## TMEM248 Transmembrane protein 248 in Homo sapiens

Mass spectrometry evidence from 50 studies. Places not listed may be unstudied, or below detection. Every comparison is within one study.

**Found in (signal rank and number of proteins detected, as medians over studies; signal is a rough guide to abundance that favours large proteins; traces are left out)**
- NCI-H1975 cells | no. 1500 of 7900 (1 study)
- NCI-H2030 cells | no. 1700 of 7900 (1 study)
- A431 cells | no. 1900 of 7900 (1 study)
- Ewing sarcoma cells | no. 3000 of 7300 (1 study)
- SK-MEL-2 cells | no. 3400 of 8000 (1 study)
- LM2 cells | no. 3300 of 7400 (1 study)
- OCI-Ly1 cells | no. 3700 of 7900 (1 study)
- Huh7 cells | no. 4400 of 9100 (2 studies, 4400 to 4500)
- MelJuSo cells | no. 4400 of 6700 (1 study)
- MFM223 and MDA-MB-231 cells | no. 4600 of 6900 (1 study)
- COR-L24 cells | no. 5200 of 8500 (1 study)
- IMR-90 cells | no. 4900 of 7500 (1 study)
- cholangiocytes | no. 4900 of 7500 (1 study)
- PC-3 cells | no. 5500 of 9000 (1 study)
- SK-MEL-28 cells | no. 6100 of 11000 (1 study)
- NCI-H660 cells | no. 6100 of 9500 (1 study)
- MDA-MB-231 cells | no. 6300 of 9300 (2 studies, 6100 to 6500)

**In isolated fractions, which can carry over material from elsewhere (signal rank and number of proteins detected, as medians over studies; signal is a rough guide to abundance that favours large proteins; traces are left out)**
- A549 cells, early endosomes (Homo sapiens with Influenza A virus) | no. 1300 of 7400 (1 study)
- HEK293T cells, extracellular vesicles | no. 760 of 2500 (1 study)
- A549 cells, late endosomes (Homo sapiens with Influenza A virus) | no. 1900 of 7200 (1 study)

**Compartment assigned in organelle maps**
- golgi apparatus | SGBS adipocytes

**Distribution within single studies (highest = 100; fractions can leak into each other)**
- central nervous system cancer cell lines 100, stomach cancer cell lines 86, prostate cancer cell lines 66, soft tissue cancer cell lines 62, down to autonomic ganglia cancer cell lines 36
- BT-549 cells 100, SK-BR-3 cells 53, HCC1187 cells 48, HCC1569 cells 46, down to HCC1937 cells 27
- BT-549 cells 100, HCC2157 cells 63, MDA-MB-231 cells 56, MDA-MB-453 cells 50, down to MDA-MB-468 cells 37
- COG-LL-317 cells 100, KARPAS-45 cells 60, TANOUE cells 51, ALL-PO cells 50, down to COG-LL-394h cells 19
- NCI-H1975 cells 100, NCI-H2030 cells 99, MCF7 cells 91, A431 cells 82, down to SK-MEL-2 cells 62
- fractions of MDA-MB-231 cells: blebbisomes 100, motile vesicles 63, small extracellular vesicles 48, large extracellular vesicles 39

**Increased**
- gemcitabine (20 nM, 24 h) vs untreated, in human A375 melanoma cells: 1.5x (n=3)
- gemcitabine plus JNK-IN-8 vs gemcitabine alone, in human A375 melanoma cells: 1.9x (n=3)
- 1% O2 vs 20% O2 for 7 days, in primary human coronary artery endothelial cells cultured for 7 days: quantified only in 1% O2 (n=5)
- Torin plus ATR inhibitor vs Torin alone, in cultured human cells (FamC set): 2.8x (n=4)
- polychromatophilic stage vs late basophilic stage, in FACS-sorted erythroid cells from in vitro differentiation of human CD34+ hematopoietic stem and progenitor cells: 6x (n=4)
- orthochromatic stage vs polychromatophilic stage, in FACS-sorted erythroid cells from in vitro differentiation of human CD34+ hematopoietic stem and progenitor cells: 5.2x (n=4)
- ferric ammonium citrate vs vehicle, in human HEK-293 cells: 1.7x (n=3)
- MG132 (from 2 h after infection) vs no MG132, in vaccinia virus infection at 12 h, in human HFFF-TERT fibroblasts: 2.5x (n=3)
- 1 mM FAC vs untreated, in human Huh7 hepatoma cells: 1.7x (n=4)
- 10 mM FAC vs untreated, in human Huh7 hepatoma cells: 3.6x (n=4)
- 1 mM FAC with copper vs untreated, in human Huh7 hepatoma cells: 1.9x (n=4)
- 10 mM FAC with copper vs untreated, in human Huh7 hepatoma cells: 3.6x (n=4)
- ATP6V1E1 knockdown vs non-targeting control, in lysosomes isolated by Lyso-IP from human K562 CRISPRi cells (total lysosomal extract): 11x (n=3)
- PLXNB2 siRNA knockdown vs control siRNA, both as clusters, in human MDA-MB-231 breast cancer cells: 2.9x (n=3)
- palbociclib (7 days) vs DMSO, in serum-containing medium, in human MDA-MB-231 breast cancer cells: 2.2x (n=2)
- palbociclib (7 days) vs DMSO, serum-free medium for the last 24 h, in human MDA-MB-231 breast cancer cells: 1.3x (n=3)
- EZH2 inhibitor vs DMSO, in human OCI-Ly18 diffuse large B cell lymphoma cells: 2.6x (n=4)
- DOT1L inhibitor plus EZH2 inhibitor vs DMSO, in human OCI-Ly18 diffuse large B cell lymphoma cells: 2.5x (n=4)
- EZH2 inhibitor vs DMSO, in human OCI-Ly8 diffuse large B cell lymphoma cells: 1.9x (n=4)
- DOT1L inhibitor plus EZH2 inhibitor vs DMSO, in human OCI-Ly8 diffuse large B cell lymphoma cells: 2.2x (n=4)
- RMC-7977 (168 h) vs DMSO, in human PANC-1 pancreatic cancer cells: 1.7x (n=3)
- day 18 vs day 0 of neuronal induction, 3D culture, in human ReNcell neural stem cells differentiated into neurons: 1.5x (n=2)
- EZH2 inhibitor vs DMSO, in human SU-DHL-6 diffuse large B cell lymphoma cells: 1.8x (n=4)
- chloroquine vs untreated, in small extracellular vesicles from human triple-negative breast cancer cells: 1.6x (n=3)
- chloroquine vs untreated, both in MAP1LC3B knockout, in small extracellular vesicles from human triple-negative breast cancer cells: 1.6x (n=2)
- TBXT-inhibiting DARPin D4 vs control DARPin E3_5, both with non-targeting sgRNA, in human UM-Chor1 chordoma cells expressing Cas9: 2.2x (n=3)
- TBXT-inhibiting DARPin D4 vs control DARPin E3_5, both with IGFBP3 knockout, in human UM-Chor1 chordoma cells expressing Cas9: 1.7x (n=3)

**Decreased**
- Torin vs DMSO, in cultured human cells (FamC set): 1.3x (n=4)
- 5 µM FRB44 vs untreated, in patient-derived GNS166 glioma stem cells cultured as adherent neural stem cell cultures: 1.8x (n=4)
- COX6B1 knockout vs wild type, in human HEK293 cells: quantified only in Wild type (n=3)
- hypoxia (1% O2, 1 week) vs normoxia (21% O2), in human HEK293 wild-type cells: 2x (n=3)
- doxycycline-induced AFG3L2 E408Q vs uninduced (DMSO), in human HEK cells with inducible His-tagged AFG3L2: 1.7x (n=5)
- doxycycline-induced SPG7 E409Q vs uninduced (DMSO), in human HEK cells with inducible His-tagged SPG7: 1.7x (n=5)
- MVA infection (18 h) vs mock-infected, in human HFFF-TERT telomerase-immortalised foreskin fibroblasts: 2.9x (n=2)
- MVA infection with cytosine arabinoside (18 h) vs mock-infected, in human HFFF-TERT telomerase-immortalised foreskin fibroblasts: 2.3x (n=2)
- narciclasine (24 h) vs DMSO, in human HMC3 microglial cells: 2.1x (n=3)
- hydrogen peroxide (2 h, lysed 24 h later) vs untreated, in proliferative early-passage human IMR90 lung fibroblasts: 2.3x (n=3)
- erdafitinib-resistant vs parental, in human JMSU1 bladder cancer cells: 1.6x (n=3)
- differentiation day 2 (48 h) vs proliferating myoblasts (day -1), in immortalized human KM155C25 skeletal muscle satellite cells: 1.3x (n=3)
- differentiation day 3 (72 h) vs proliferating myoblasts (day -1), in immortalized human KM155C25 skeletal muscle satellite cells: 1.4x (n=3)
- differentiation day 4 (96 h) vs proliferating myoblasts (day -1), in immortalized human KM155C25 skeletal muscle satellite cells: 1.5x (n=3)
- IFN-γ (24 h) vs no IFN-γ, both with PTP4A1 siRNA, in human NCI-H1944 lung adenocarcinoma cells: 1.3x (n=3)
- 500 nM brequinar (7 days) vs DMSO, in human PaTu-8902 pancreatic cancer cells: 1.3x (n=3)
- 5 uM brequinar (7 days) vs DMSO, in human PaTu-8902 pancreatic cancer cells: 1.7x (n=3)
- 10 µM TBBPA vs DMSO (8 days), in in vitro differentiated human SGBS adipocytes: 2.2x (n=4)
- differentiated vs undifferentiated, wild type, in human SH-SY5Y neuroblastoma cells: 2.6x (n=3)

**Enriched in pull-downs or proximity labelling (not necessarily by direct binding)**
- anti-PD-L1 proximity biotinylation pull-down vs IgG1 isotype control, in streptavidin pull-downs of surface proximity-biotinylated proteins from human BLM melanoma cells: 4.5x (n=3)
- biotinylated glycoproteins vs non-biotinylated background, parental cells, in cell surface of human 293T cells: quantified only in PAR surface (n=4)

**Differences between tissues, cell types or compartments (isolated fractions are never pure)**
- late vs early endosomes, infected without amphotericin B, in Homo sapiens A549 cells: 1.8x lower (n=3)